Danio rerio cryabb, Alpha-crystallin B chain

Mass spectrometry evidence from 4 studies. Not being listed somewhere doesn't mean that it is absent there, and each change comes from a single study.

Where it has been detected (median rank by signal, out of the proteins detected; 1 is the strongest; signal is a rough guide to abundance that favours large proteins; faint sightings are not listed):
  eye	#30 of 1700 (2 studies, 25 to 34)
  PAC2 cells	#4300 of 6400 (1 study)

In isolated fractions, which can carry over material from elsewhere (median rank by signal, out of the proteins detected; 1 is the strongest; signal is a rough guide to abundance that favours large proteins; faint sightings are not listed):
  lens, cortex	#22 of 1600 (1 study)
  lens, nucleus	#30 of 1500 (1 study)

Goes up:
  day 14 (stationary phase) vs day 8 (exponential phase) — zebrafish PAC2 embryonic cell line cultured cells — 2.1× (n=4)
  day 28 (late stationary phase) vs day 4 (early exponential phase) — zebrafish PAC2 embryonic cell line cultured cells — 7.3× (n=3)
  day 18 (early stationary phase) vs day 7 (mid-exponential phase) — zebrafish PAC2 embryonic cell line cultured cells — 10× (n=3)